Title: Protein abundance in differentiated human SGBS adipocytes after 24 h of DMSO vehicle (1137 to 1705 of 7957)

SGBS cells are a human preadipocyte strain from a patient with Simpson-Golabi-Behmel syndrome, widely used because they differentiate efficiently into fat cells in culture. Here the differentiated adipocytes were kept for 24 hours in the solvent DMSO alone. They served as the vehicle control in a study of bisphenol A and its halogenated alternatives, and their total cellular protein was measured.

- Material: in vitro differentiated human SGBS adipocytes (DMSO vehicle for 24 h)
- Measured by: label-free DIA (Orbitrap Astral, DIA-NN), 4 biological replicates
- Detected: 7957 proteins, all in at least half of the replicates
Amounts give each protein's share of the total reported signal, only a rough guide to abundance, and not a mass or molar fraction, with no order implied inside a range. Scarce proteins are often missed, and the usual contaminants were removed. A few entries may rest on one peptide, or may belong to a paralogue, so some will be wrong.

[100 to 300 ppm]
ABCF1 (ATP-binding cassette sub-family F member 1); ABHD10 (Palmitoyl-protein thioesterase ABHD10, mitochondrial); ACP2 (Lysosomal acid phosphatase); ADPGK (ADP-dependent glucokinase); AFG2A (ATPase family gene 2 protein homolog A); AFG3L2 (Mitochondrial inner membrane m-AAA protease component AFG3L2); AGL (Glycogen debranching enzyme); AGPS (Alkyldihydroxyacetonephosphate synthase, peroxisomal); AP4B1 (AP-4 complex subunit beta-1); AQP7 (Aquaporin-7); ARHGAP12 (Rho GTPase-activating protein 12); ARHGEF2 (Rho guanine nucleotide exchange factor 2); ARSA (Arylsulfatase A); ASNS (Asparagine synthetase [glutamine-hydrolyzing]); ATG13 (Autophagy-related protein 13); ATG4B (Cysteine protease ATG4B); ATP1A1 (Sodium/potassium-transporting ATPase subunit alpha-1); ATP1B3 (Sodium/potassium-transporting ATPase subunit beta-3).
BCKDHA (2-oxoisovalerate dehydrogenase subunit alpha, mitochondrial); BLMH (Bleomycin hydrolase); BPNT2 (Golgi-resident adenosine 3',5'-bisphosphate 3'-phosphatase); BZW2 (eIF5-mimic protein 1); C19orf12 (Protein C19orf12); CCDC93 (Coiled-coil domain-containing protein 93); CD44 (CD44 antigen); CD59 (CD59 glycoprotein); CDC42BPB (Serine/threonine-protein kinase MRCK beta); CDH2 (Cadherin-2); CERS2 (Ceramide synthase 2); CES1 (Liver carboxylesterase 1); CISD1 (CDGSH iron-sulfur domain-containing protein 1); CNOT8 (CCR4-NOT transcription complex subunit 8); COG8 (Conserved oligomeric Golgi complex subunit 8); COPS2 (COP9 signalosome complex subunit 2); CRK (Adapter molecule crk); CRTAP (Cartilage-associated protein).
CSAD (Cysteine sulfinic acid decarboxylase); CSE1L (Exportin-2); CTTN (Src substrate cortactin); CYB5A (Cytochrome b5); CYRIB (CYFIP-related Rac1 interactor B); DAP3 (Small ribosomal subunit protein mS29); DARS2 (Aspartate--tRNA ligase, mitochondrial); DCAF13 (DDB1- and CUL4-associated factor 13); DERL1 (Derlin-1); DNAJC11 (DnaJ homolog subfamily C member 11); DNM2 (Dynamin-2); DNPH1 (5-hydroxymethyl-dUMP N-hydrolase); DVL3 (Segment polarity protein dishevelled homolog DVL-3); DYNC1LI1 (Cytoplasmic dynein 1 light intermediate chain 1); EHBP1L1 (EH domain-binding protein 1-like protein 1); EIF2A (Eukaryotic translation initiation factor 2A); EIF2S2 (Eukaryotic translation initiation factor 2 subunit 2); EIF3M (Eukaryotic translation initiation factor 3 subunit M).
EIF5B (Eukaryotic translation initiation factor 5B); EPN1 (Epsin-1); ERO1A (ERO1-like protein alpha); EXOC4 (Exocyst complex component 4); FAF1 (FAS-associated factor 1); FAM98A (Protein FAM98A); FDXR (NADPH:adrenodoxin oxidoreductase, mitochondrial); FIS1 (Mitochondrial fission 1 protein); FKBP5 (Peptidyl-prolyl cis-trans isomerase FKBP5); FTH1 (Ferritin heavy chain); GAA (Lysosomal alpha-glucosidase); GART (Trifunctional purine biosynthetic protein adenosine-3); GCAT (2-amino-3-ketobutyrate coenzyme A ligase, mitochondrial); GDI1 (Rab GDP dissociation inhibitor alpha); GNB2 (Guanine nucleotide-binding protein G(I)/G(S)/G(T) subunit beta-2); GORASP2 (Golgi reassembly-stacking protein 2); GPD1L (Glycerol-3-phosphate dehydrogenase 1-like protein); GPT2 (Alanine aminotransferase 2).
GSPT2 (Eukaryotic peptide chain release factor GTP-binding subunit ERF3B); GSTM3 (Glutathione S-transferase Mu 3); HEXA (Beta-hexosaminidase subunit alpha); HIBADH (3-hydroxyisobutyrate dehydrogenase, mitochondrial); HMGA1 (High mobility group protein HMG-I/HMG-Y); HNRNPA0 (Heterogeneous nuclear ribonucleoprotein A0); HNRNPF (Heterogeneous nuclear ribonucleoprotein F); HNRNPL (Heterogeneous nuclear ribonucleoprotein L); HP1BP3 (Heterochromatin protein 1-binding protein 3); HSPA2 (Heat shock-related 70 kDa protein 2); IDH3G (Isocitrate dehydrogenase [NAD] subunit gamma, mitochondrial); IRF2BP1 (Interferon regulatory factor 2-binding protein 1); ITGA11 (Integrin alpha-11); ITGA2 (Integrin alpha-2); JAGN1 (Protein jagunal homolog 1); KARS1 (Lysine--tRNA ligase); LAMTOR3 (Ragulator complex protein LAMTOR3); LANCL1 (Glutathione S-transferase LANCL1).
LIMA1 (LIM domain and actin-binding protein 1); LPIN1 (Phosphatidate phosphatase LPIN1); LRRC40 (Leucine-rich repeat-containing protein 40); LZTS2 (Leucine zipper putative tumor suppressor 2); MAIP1 (m-AAA protease-interacting protein 1, mitochondrial); MAP4K4 (Mitogen-activated protein kinase kinase kinase kinase 4); MARCKS (Myristoylated alanine-rich C-kinase substrate); MARS1 (Methionine--tRNA ligase, cytoplasmic); MICAL2 ([F-actin]-monooxygenase MICAL2); MLXIPL (Carbohydrate-responsive element-binding protein); MPST (3-mercaptopyruvate sulfurtransferase); MRPS30 (Large ribosomal subunit protein mL65); MSRB2 (Methionine-R-sulfoxide reductase B2, mitochondrial); MTAP (S-methyl-5'-thioadenosine phosphorylase); NADK2 (NAD kinase 2, mitochondrial); NAPA (Alpha-soluble NSF attachment protein); NDUFA2 (NADH dehydrogenase [ubiquinone] 1 alpha subcomplex subunit 2); NDUFS5 (NADH dehydrogenase [ubiquinone] iron-sulfur protein 5).
NEXN (Nexilin); NIPSNAP2 (Protein NipSnap homolog 2); NONO (Non-POU domain-containing octamer-binding protein); NPR1 (Atrial natriuretic peptide receptor 1); NSF (Vesicle-fusing ATPase); NUDT5 (ADP-sugar pyrophosphatase); OTULIN (Ubiquitin thioesterase otulin); OXCT1 (Succinyl-CoA:3-ketoacid coenzyme A transferase 1, mitochondrial); P3H1 (Prolyl 3-hydroxylase 1); PAICS (Bifunctional phosphoribosylaminoimidazole carboxylase/phosphoribosylaminoimidazole succinocarboxamide synthetase); PBXIP1 (Pre-B-cell leukemia transcription factor-interacting protein 1); PCCA (Propionyl-CoA carboxylase alpha chain, mitochondrial); PDLIM1 (PDZ and LIM domain protein 1); PDSS1 (All trans-polyprenyl-diphosphate synthase PDSS1); PGLS (6-phosphogluconolactonase); PHKA1 (Phosphorylase b kinase regulatory subunit alpha, skeletal muscle isoform); PICALM (Phosphatidylinositol-binding clathrin assembly protein); PIGT (GPI-anchor transamidase component PIGT).
PIN1 (Peptidyl-prolyl cis-trans isomerase NIMA-interacting 1); PLGRKT (Plasminogen receptor (KT)); PNP (Purine nucleoside phosphorylase); POFUT1 (GDP-fucose protein O-fucosyltransferase 1); PPP1R7 (Protein phosphatase 1 regulatory subunit 7); PPP2R2A (Serine/threonine-protein phosphatase 2A 55 kDa regulatory subunit B alpha isoform); PPP2R5A (Serine/threonine-protein phosphatase 2A 56 kDa regulatory subunit alpha isoform); PRKCA (Protein kinase C alpha type); PRPS2 (Ribose-phosphate pyrophosphokinase 2); PSMB6 (Proteasome subunit beta type-6); PSMD14 (26S proteasome non-ATPase regulatory subunit 14); PSMD5 (26S proteasome non-ATPase regulatory subunit 5); PSME1 (Proteasome activator complex subunit 1); PTPN11 (Tyrosine-protein phosphatase non-receptor type 11); PUM1 (Pumilio homolog 1); RAB5A (Ras-related protein Rab-5A); RAB5B (Ras-related protein Rab-5B); SAR1B (Small COPII coat GTPase SAR1B).
SCO1 (Protein SCO1 homolog, mitochondrial); SEC13 (Protein SEC13 homolog); SEC23IP (SEC23-interacting protein); SH3GL1 (Endophilin-A2); SHPK (Sedoheptulokinase); SLC16A7 (Monocarboxylate transporter 2); SLC25A35 (Solute carrier family 25 member 35); SNRNP200 (U5 small nuclear ribonucleoprotein 200 kDa helicase); SNRPD1 (Small nuclear ribonucleoprotein Sm D1); SNRPD3 (Small nuclear ribonucleoprotein Sm D3); SNX18 (Sorting nexin-18); SNX2 (Sorting nexin-2); SOS1 (Son of sevenless homolog 1); SPARC (SPARC); SPCS3 (Signal peptidase complex subunit 3); SQLE (Squalene monooxygenase); SQOR (Sulfide:quinone oxidoreductase, mitochondrial); SRSF2 (Serine/arginine-rich splicing factor 2).
SSR3 (Translocon-associated protein subunit gamma); SYNGR2 (Synaptogyrin-2); SYPL1 (Synaptophysin-like protein 1); THOP1 (Thimet oligopeptidase); TIMM13 (Mitochondrial import inner membrane translocase subunit Tim13); TMCO1 (Calcium load-activated calcium channel); TMED5 (Transmembrane emp24 domain-containing protein 5); TMX3 (Protein disulfide-isomerase TMX3); TOM1 (Target of Myb1 membrane trafficking protein); TSFM (Elongation factor Ts, mitochondrial); TXNRD1 (Thioredoxin reductase 1, cytoplasmic); TXNRD2 (Thioredoxin reductase 2, mitochondrial); UQCC2 (Ubiquinol-cytochrome c reductase complex assembly factor 2); USP24 (Ubiquitin carboxyl-terminal hydrolase 24); VAMP3 (Vesicle-associated membrane protein 3); VKORC1 (Vitamin K epoxide reductase complex subunit 1); VPS11 (Vacuolar protein sorting-associated protein 11 homolog); VPS26A (Vacuolar protein sorting-associated protein 26A).
WASH2P/WASH3P (WAS protein family homolog 2); WFS1 (Wolframin); ZC3H15 (Zinc finger CCCH domain-containing protein 15); ZFYVE1 (Zinc finger FYVE domain-containing protein 1).

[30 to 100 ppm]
ACAD10 (Acyl-CoA dehydrogenase family member 10); ACAD8 (Isobutyryl-CoA dehydrogenase, mitochondrial); ACADSB (Short/branched chain specific acyl-CoA dehydrogenase, mitochondrial); ACSF3 (Malonate--CoA ligase ACSF3, mitochondrial); ACYP2 (Acylphosphatase-2); ADAMTS1 (A disintegrin and metalloproteinase with thrombospondin motifs 1); ADD3 (Gamma-adducin); ADISSP (Adipose-secreted signaling protein); ADSS2 (Adenylosuccinate synthetase isozyme 2); AHCYL1 (S-adenosylhomocysteine hydrolase-like protein 1); AKT1 (RAC-alpha serine/threonine-protein kinase); ALAD (Delta-aminolevulinic acid dehydratase); ALYREF (THO complex subunit 4); ANKRD35 (Ankyrin repeat domain-containing protein 35); ANKS1A (Ankyrin repeat and SAM domain-containing protein 1A); ANO6 (Anoctamin-6); AP1G1 (AP-1 complex subunit gamma-1); AP1S1 (AP-1 complex subunit sigma-1A); AP2A2 (AP-2 complex subunit alpha-2).
AP2S1 (AP-2 complex subunit sigma); AP3B1 (AP-3 complex subunit beta-1); AP3M1 (AP-3 complex subunit mu-1); ARF6 (ADP-ribosylation factor 6); ARL3 (ADP-ribosylation factor-like protein 3); ARMT1 (Damage-control phosphatase ARMT1); ARPC5L (Actin-related protein 2/3 complex subunit 5-like protein); ARRB1 (Beta-arrestin-1); ASMTL (Probable bifunctional dTTP/UTP pyrophosphatase/methyltransferase protein); ATG16L1 (Autophagy-related protein 16-1); ATP6V0A1 (V-type proton ATPase 116 kDa subunit a 1); ATP6V1D (V-type proton ATPase subunit D); ATXN2 (Ataxin-2); B2M (Beta-2-microglobulin); BAG2 (BAG family molecular chaperone regulator 2); BAG3 (BAG family molecular chaperone regulator 3); BAX (Apoptosis regulator BAX); BCAR1 (Breast cancer anti-estrogen resistance protein 1); BCAT2 (Branched-chain-amino-acid aminotransferase, mitochondrial).
BIN1 (Myc box-dependent-interacting protein 1); BIRC6 (Dual E2 ubiquitin-conjugating enzyme/E3 ubiquitin-protein ligase BIRC6); BZW1 (eIF5-mimic protein 2); CAP2 (Adenylyl cyclase-associated protein 2); CAPG (Macrophage-capping protein); CAPRIN1 (Caprin-1); CBX3 (Chromobox protein homolog 3); CCDC124 (Coiled-coil domain-containing protein 124); CCDC43 (Coiled-coil domain-containing protein 43); CCDC47 (PAT complex subunit CCDC47); CD151 (CD151 antigen); CD248 (Endosialin); CD46 (Membrane cofactor protein); CD47 (Leukocyte surface antigen CD47); CDC37 (Hsp90 co-chaperone Cdc37); CDV3 (Protein CDV3 homolog); CES1P1 (Putative inactive carboxylesterase 4); CHCHD2 (Coiled-coil-helix-coiled-coil-helix domain-containing protein 2); CISD2 (CDGSH iron-sulfur domain-containing protein 2).
CKAP5 (Cytoskeleton-associated protein 5); CLMN (Calmin); CLPX (ATP-dependent clpX-like chaperone, mitochondrial); CLUH (Clustered mitochondria protein homolog); CNTNAP1 (Contactin-associated protein 1); COASY (Bifunctional coenzyme A synthase); COL12A1 (Collagen alpha-1(XII) chain); COL1A2 (Collagen alpha-2(I) chain); COL4A1 (Collagen alpha-1(IV) chain); COL4A2 (Collagen alpha-2(IV) chain); COL6A2 (Collagen alpha-2(VI) chain); COMMD10 (COMM domain-containing protein 10); COPG2 (Coatomer subunit gamma-2); COPS3 (COP9 signalosome complex subunit 3); COPS4 (COP9 signalosome complex subunit 4); COPS5 (COP9 signalosome complex subunit 5); COPS6 (COP9 signalosome complex subunit 6); CORO1B (Coronin-1B); COTL1 (Coactosin-like protein).
COX20 (Cytochrome c oxidase assembly protein COX20, mitochondrial); COX7B (Cytochrome c oxidase subunit 7B, mitochondrial); CPOX (Oxygen-dependent coproporphyrinogen-III oxidase, mitochondrial); CPQ (Carboxypeptidase Q); CPSF2 (Cleavage and polyadenylation specificity factor subunit 2); CSNK2A1 (Casein kinase II subunit alpha); CSNK2A2 (Casein kinase II subunit alpha'); CTNNA1 (Catenin alpha-1); CTSC (Dipeptidyl peptidase 1); CUL3 (Cullin-3); CYP2U1 (Cytochrome P450 2U1); CYP51A1 (Lanosterol 14-alpha demethylase); CZIB (CXXC motif containing zinc binding protein); DBNL (Drebrin-like protein); DDX19A (ATP-dependent RNA helicase DDX19A); DDX27 (Probable ATP-dependent RNA helicase DDX27); DDX6 (Probable ATP-dependent RNA helicase DDX6); DEK (Protein DEK); DGLUCY (D-glutamate cyclase, mitochondrial).
DHRS7B (Dehydrogenase/reductase SDR family member 7B); DNAJA1 (DnaJ homolog subfamily A member 1); DNAJA2 (DnaJ homolog subfamily A member 2); DNAJB11 (DnaJ homolog subfamily B member 11); DNASE2 (Deoxyribonuclease-2-alpha); DNPEP (Aspartyl aminopeptidase); DOCK11 (Dedicator of cytokinesis protein 11); DPP7 (Dipeptidyl peptidase 2); DPP9 (Dipeptidyl peptidase 9); DTYMK (Thymidylate kinase); EBAG9 (Receptor-binding cancer antigen expressed on SiSo cells); ECPAS (Proteasome adapter and scaffold protein ECM29); EDC4 (Enhancer of mRNA-decapping protein 4); EI24 (Etoposide-induced protein 2.4 homolog); EIF2B1 (Translation initiation factor eIF2B subunit alpha); EIF3H (Eukaryotic translation initiation factor 3 subunit H); EIF3L (Eukaryotic translation initiation factor 3 subunit L); EIF4G2 (Eukaryotic translation initiation factor 4 gamma 2); EIF5 (Eukaryotic translation initiation factor 5).
ELAVL1 (ELAV-like protein 1); ELOC (Elongin-C); EMC1 (ER membrane protein complex subunit 1); EMC7 (Endoplasmic reticulum membrane protein complex subunit 7); EML4 (Echinoderm microtubule-associated protein-like 4); ESYT2 (Extended synaptotagmin-2); EZR (Ezrin); FADS3 (Fatty acid desaturase 3); FAHD2A (Oxaloacetate tautomerase FAHD2A, mitochondrial); FAM20B (Glycosaminoglycan xylosylkinase); FAM98C (Protein FAM98C); FAP (Prolyl endopeptidase FAP); FARSA (Phenylalanine--tRNA ligase alpha subunit); FDFT1 (Squalene synthase); FECH (Ferrochelatase, mitochondrial); FKBP7 (Peptidyl-prolyl cis-trans isomerase FKBP7); FN3KRP (Ketosamine-3-kinase); FNTA (Protein farnesyltransferase/geranylgeranyltransferase type-1 subunit alpha); FUNDC2 (FUN14 domain-containing protein 2).
G3BP2 (Ras GTPase-activating protein-binding protein 2); GCC2 (GRIP and coiled-coil domain-containing protein 2); GCLC (Glutamate--cysteine ligase catalytic subunit); GCLM (Glutamate--cysteine ligase regulatory subunit); GCN1 (Stalled ribosome sensor GCN1); GDE1 (Glycerophosphodiester phosphodiesterase 1); GFM1 (Elongation factor G, mitochondrial); GGCT (Gamma-glutamylcyclotransferase); GIPC1 (PDZ domain-containing protein GIPC1); GLG1 (Golgi apparatus protein 1); GLO1 (Lactoylglutathione lyase); GLRX3 (Glutaredoxin-3); GLS (Glutaminase kidney isoform, mitochondrial); GMPPB (Mannose-1-phosphate guanylyltransferase catalytic subunit beta); GMPS (GMP synthase [glutamine-hydrolyzing]); GNAQ (Guanine nucleotide-binding protein G(q) subunit alpha); GOLGA5 (Golgin subfamily A member 5); GOLGB1 (Golgin subfamily B member 1); GPKOW (G-patch domain and KOW motifs-containing protein).
GSTZ1 (Maleylacetoacetate isomerase); GTPBP6 (Putative GTP-binding protein 6); GUK1 (Guanylate kinase); H4C1 (Histone H4); HACL1 (2-hydroxyacyl-CoA lyase 1); HAGH (Hydroxyacylglutathione hydrolase, mitochondrial); HARS2 (Histidine--tRNA ligase, mitochondrial); HDHD2 (Haloacid dehalogenase-like hydrolase domain-containing protein 2); HINT2 (Adenosine 5'-monophosphoramidase HINT2); HLA-B (HLA class I histocompatibility antigen, B alpha chain); HLA-E (HLA class I histocompatibility antigen, alpha chain E); HM13 (Signal peptide peptidase); HMOX2 (Heme oxygenase 2); HNRNPDL (Heterogeneous nuclear ribonucleoprotein D-like); HNRNPUL1 (Heterogeneous nuclear ribonucleoprotein U-like protein 1); HNRNPUL2 (Heterogeneous nuclear ribonucleoprotein U-like protein 2); HPRT1 (Hypoxanthine-guanine phosphoribosyltransferase); HSD11B1 (11-beta-hydroxysteroid dehydrogenase 1); HSD17B11 (Estradiol 17-beta-dehydrogenase 11).
HSDL1 (Inactive hydroxysteroid dehydrogenase-like protein 1); HSP90AB2P (Putative heat shock protein HSP 90-beta 2); HSPG2 (Basement membrane-specific heparan sulfate proteoglycan core protein); HSPH1 (Heat shock protein 105 kDa); HTATIP2 (Protein HTATIP2); IKBIP (Inhibitor of nuclear factor kappa-B kinase-interacting protein); ILF3 (Interleukin enhancer-binding factor 3); IMPA1 (Inositol monophosphatase 1); INF2 (Inverted formin-2); IPO7 (Importin-7); ITGA6 (Integrin alpha-6); ITPR2 (Inositol 1,4,5-trisphosphate-gated calcium channel ITPR2); JADE1 (Protein Jade-1); KANK2 (KN motif and ankyrin repeat domain-containing protein 2); KBTBD11 (Kelch repeat and BTB domain-containing protein 11); KCTD12 (BTB/POZ domain-containing protein KCTD12); KHDRBS1 (KH domain-containing, RNA-binding, signal transduction-associated protein 1); KPNA1 (Importin subunit alpha-5); KPNA4 (Importin subunit alpha-3).
LDHD (Probable D-lactate dehydrogenase, mitochondrial); LETMD1 (LETM1 domain-containing protein 1); LGALS3 (Galectin-3); LMCD1 (LIM and cysteine-rich domains protein 1); LNPEP (Leucyl-cystinyl aminopeptidase); LRRC47 (Leucine-rich repeat-containing protein 47); LRRN4CL (LRRN4 C-terminal-like protein); LYPLA1 (Acyl-protein thioesterase 1); LYPLAL1 (Lysophospholipase-like protein 1); LYRM1 (LYR motif-containing protein 1); MANBA (Beta-mannosidase); MANEA (Glycoprotein endo-alpha-1,2-mannosidase); MAP1LC3A (Microtubule-associated protein 1 light chain 3 alpha); MAP1LC3B2/MAP1LC3B (Microtubule-associated protein 1 light chain 3 beta 2); MAPK3 (Mitogen-activated protein kinase 3); MARCHF5 (E3 ubiquitin-protein ligase MARCHF5); MARK2 (Serine/threonine-protein kinase MARK2); MATR3 (Matrin-3); MBLAC2 (Acyl-coenzyme A thioesterase MBLAC2).
MCTS1 (Malignant T-cell-amplified sequence 1); MESD (LRP chaperone MESD); MIA3 (Transport and Golgi organization protein 1 homolog); MIEF1 (Mitochondrial dynamics protein MIEF1); MLF2 (Myeloid leukemia factor 2); MOB4 (MOB-like protein phocein); MOSPD2 (Motile sperm domain-containing protein 2); MRPL15 (Large ribosomal subunit protein uL15m); MRPL28 (Large ribosomal subunit protein bL28m); MRPL44 (Large ribosomal subunit protein mL44); MRPL48 (Large ribosomal subunit protein mL48); MRPS17 (Small ribosomal subunit protein uS17m); MRPS21 (Small ribosomal subunit protein bS21m); MRPS23 (Small ribosomal subunit protein mS23); MRPS27 (Small ribosomal subunit protein mS27); MRPS28 (Small ribosomal subunit protein bS1m); MRPS34 (Small ribosomal subunit protein mS34); MRPS7 (Small ribosomal subunit protein uS7m); MSRA (Mitochondrial peptide methionine sulfoxide reductase).
MT-ATP8 (ATP synthase F(0) complex subunit 8); MT-ND2 (NADH-ubiquinone oxidoreductase chain 2); MTCL1 (Microtubule cross-linking factor 1); MTHFSD (Methenyltetrahydrofolate synthase domain-containing protein); MVK (Mevalonate kinase); MYCBP (c-Myc-binding protein); MYO1D (Unconventional myosin-Id); NAPRT (Nicotinate phosphoribosyltransferase); NDUFA4 (Cytochrome c oxidase subunit NDUFA4); NDUFB3 (NADH dehydrogenase [ubiquinone] 1 beta subcomplex subunit 3); NDUFC2 (NADH dehydrogenase [ubiquinone] 1 subunit C2); NDUFV3 (NADH dehydrogenase [ubiquinone] flavoprotein 3, mitochondrial); NF1 (Neurofibromin); NHLRC2 (NHL repeat-containing protein 2); NIBAN2 (Protein Niban 2); NIPSNAP1 (Protein NipSnap homolog 1); NPTN (Neuroplastin); NQO2 (Ribosyldihydronicotinamide dehydrogenase [quinone]); NRDC (Nardilysin).
NUBP2 (Cytosolic Fe-S cluster assembly factor NUBP2); NUDC (Nuclear migration protein nudC); NUDT19 (Acyl-coenzyme A diphosphatase NUDT19); OCIAD1 (OCIA domain-containing protein 1); OGFR (Opioid growth factor receptor); OMA1 (Metalloendopeptidase OMA1, mitochondrial); OPLAH (5-oxoprolinase); OXSR1 (Serine/threonine-protein kinase OSR1); PALD1 (Paladin); PARVA (Alpha-parvin); PDCD6 (Programmed cell death protein 6); PDGFRB (Platelet-derived growth factor receptor beta); PEPD (Xaa-Pro dipeptidase); PEX12 (Peroxisome assembly protein 12); PFAS (Phosphoribosylformylglycinamidine synthase); PFDN2 (Prefoldin subunit 2); PFN2 (Profilin-2); PHKB (Phosphorylase b kinase regulatory subunit beta); PHPT1 (14 kDa phosphohistidine phosphatase).
PI4K2A (Phosphatidylinositol 4-kinase type 2-alpha); PI4KA (Phosphatidylinositol 4-kinase alpha); PIGK (GPI-anchor transamidase); PIR (Pirin); PITPNA (Phosphatidylinositol transfer protein alpha isoform); PLCD1 (1-phosphatidylinositol 4,5-bisphosphate phosphodiesterase delta-1); PLD3 (5'-3' exonuclease PLD3); PLOD2 (Procollagen-lysine,2-oxoglutarate 5-dioxygenase 2); PLOD3 (Multifunctional procollagen lysine hydroxylase and glycosyltransferase LH3); PMPCB (Mitochondrial-processing peptidase subunit beta); POLDIP2 (Polymerase delta-interacting protein 2); PPIC (Peptidyl-prolyl cis-trans isomerase C); PPP1R12A (Protein phosphatase 1 regulatory subunit 12A); PPP4C (Serine/threonine-protein phosphatase 4 catalytic subunit); PREB (Guanine nucleotide-exchange factor SEC12); PRKAG2 (5'-AMP-activated protein kinase subunit gamma-2); PRKDC (DNA-dependent protein kinase catalytic subunit); PSAP (Prosaposin); PSMA5 (Proteasome subunit alpha type-5).
PSME2 (Proteasome activator complex subunit 2); PSMF1 (Proteasome inhibitor PI31 subunit); PTGES2 (Prostaglandin E synthase 2); PTGFRN (Prostaglandin F2 receptor negative regulator); PTPA (Serine/threonine-protein phosphatase 2A activator); PTPN1 (Tyrosine-protein phosphatase non-receptor type 1); PTPRM (Receptor-type tyrosine-protein phosphatase mu); RAB23 (Ras-related protein Rab-23); RAB25 (Ras-related protein Rab-25); RAB3D (Ras-related protein Rab-3D); RAB3GAP1 (Rab3 GTPase-activating protein catalytic subunit); RBM25 (RNA-binding protein 25); RDH5 (Retinol dehydrogenase 5); RDX (Radixin); REEP6 (Receptor expression-enhancing protein 6); RER1 (Protein RER1); RHOT2 (Mitochondrial Rho GTPase 2); RIOK1 (Serine/threonine-protein kinase RIO1); RMND1 (Required for meiotic nuclear division protein 1 homolog).
RRAGC (Ras-related GTP-binding protein C); RTRAF (RNA transcription, translation and transport factor protein); RUVBL2 (RuvB-like 2); SACM1L (Phosphatidylinositol-3-phosphatase SAC1); SAMD9L (Sterile alpha motif domain-containing protein 9-like); SART1 (U4/U6.U5 tri-snRNP-associated protein 1); SBDS (Ribosome maturation protein SBDS); SCFD1 (Sec1 family domain-containing protein 1); SDHD (Succinate dehydrogenase [ubiquinone] cytochrome b small subunit, mitochondrial); SEC63 (Translocation protein SEC63 homolog); SECISBP2L (Selenocysteine insertion sequence-binding protein 2-like); SERPINF1 (Pigment epithelium-derived factor); SF3A1 (Splicing factor 3A subunit 1); SFXN3 (Sideroflexin-3); SLC25A4 (ADP/ATP translocase 1); SLC2A5 (Solute carrier family 2, facilitated glucose transporter member 5); SLIRP (SRA stem-loop-interacting RNA-binding protein, mitochondrial); SNRPB (Small nuclear ribonucleoprotein-associated proteins B and B'); SNRPGP15/SNRPG (Putative small nuclear ribonucleoprotein G-like protein 15).
SNX1 (Sorting nexin-1); SNX6 (Sorting nexin-6); SOD3 (Extracellular superoxide dismutase [Cu-Zn]); SORD (Sorbitol dehydrogenase); SPAG9 (C-Jun-amino-terminal kinase-interacting protein 4); SPART (Spartin); SPPL2A (Signal peptide peptidase-like 2A); SPRYD4 (SPRY domain-containing protein 4); SRGAP1 (SLIT-ROBO Rho GTPase-activating protein 1); SRP54 (Signal recognition particle subunit SRP54); SRP68 (Signal recognition particle subunit SRP68); SRSF4 (Serine/arginine-rich splicing factor 4); SSB (Lupus La protein); STIM1 (Stromal interaction molecule 1); STT3B (Dolichyl-diphosphooligosaccharide--protein glycosyltransferase subunit STT3B); STXBP1 (Syntaxin-binding protein 1); TBC1D9B (TBC1 domain family member 9B); TBK1 (Serine/threonine-protein kinase TBK1); TCEA1 (Transcription elongation factor A protein 1).
TENM4 (Teneurin-4); TFB1M (Dimethyladenosine transferase 1, mitochondrial); TFRC (Transferrin receptor protein 1); TJP1 (Tight junction protein 1); TM9SF2 (Transmembrane 9 superfamily member 2); TM9SF4 (Transmembrane 9 superfamily member 4); TMEM135 (Transmembrane protein 135); TMEM14C (Transmembrane protein 14C); TMEM256 (Transmembrane protein 256); TMEM87B (Transmembrane protein 87B); TMX1 (Thioredoxin-related transmembrane protein 1); TMX2 (Thioredoxin-related transmembrane protein 2); TOLLIP (Toll-interacting protein); TOMM20 (Mitochondrial import receptor subunit TOM20 homolog); TREX1 (Three-prime repair exonuclease 1); TRIM25 (E3 ubiquitin/ISG15 ligase TRIM25); TRIM28 (Transcription intermediary factor 1-beta); TRIM32 (E3 ubiquitin-protein ligase TRIM32); TRMT10C (tRNA methyltransferase 10 homolog C).
TRMT1L (tRNA (guanine(27)-N(2))-dimethyltransferase); TSN (Translin); TSNAX (Translin-associated protein X); TSPAN3 (Tetraspanin-3); TTLL12 (Tubulin--tyrosine ligase-like protein 12); TXNL1 (Thioredoxin-like protein 1); U2AF2 (Splicing factor U2AF 65 kDa subunit); UACA (Uveal autoantigen with coiled-coil domains and ankyrin repeats); UBE2I (SUMO-conjugating enzyme UBC9); UBE2K (Ubiquitin-conjugating enzyme E2 K); UBE4B (Ubiquitin conjugation factor E4 B); UBR4 (E3 ubiquitin-protein ligase UBR4); UBXN1 (UBX domain-containing protein 1); UFD1 (Ubiquitin recognition factor in ER-associated degradation protein 1); UPF1 (Regulator of nonsense transcripts 1); UTRN (Utrophin); VAMP7 (Vesicle-associated membrane protein 7); VBP1 (Prefoldin subunit 3); VPS13D (Intermembrane lipid transfer protein VPS13D).
XPNPEP1 (Xaa-Pro aminopeptidase 1); XPNPEP3 (Xaa-Pro aminopeptidase 3); YKT6 (Synaptobrevin homolog YKT6); YWHAH (14-3-3 protein eta); ZMPSTE24 (CAAX prenyl protease 1 homolog).